**Danio rerio Epithelial cell adhesion molecule (epcam)**

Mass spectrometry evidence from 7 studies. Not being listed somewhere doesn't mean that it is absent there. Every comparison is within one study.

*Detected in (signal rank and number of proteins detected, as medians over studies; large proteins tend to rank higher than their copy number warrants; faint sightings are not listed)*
larva [#550 of 6000 (1 study)]
larval trunk [#730 of 5700 (1 study)]
sperm [#1100 of 4700 (1 study)]
endothelial cells [#800 of 2000 (1 study)]
liver [#1400 of 5200 (1 study)]
eye [#1800 of 2700 (1 study)]
atrium [#3500 of 5300 (1 study)]

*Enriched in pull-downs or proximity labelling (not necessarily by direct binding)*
AHA-labeled (4 mM, 48 h) vs unlabeled control, in BONCAT (DBCO-agarose click) pull-downs from whole zebrafish larvae: 13x (n=3)
AHA-labeled (12 h, day) vs unlabeled control, in BONCAT (DBCO-agarose click) pull-downs from whole zebrafish larvae: quantified only in AHA day (n=3)
AHA-labeled (12 h, night) vs unlabeled control, in BONCAT (DBCO-agarose click) pull-downs from whole zebrafish larvae: quantified only in AHA night (n=3)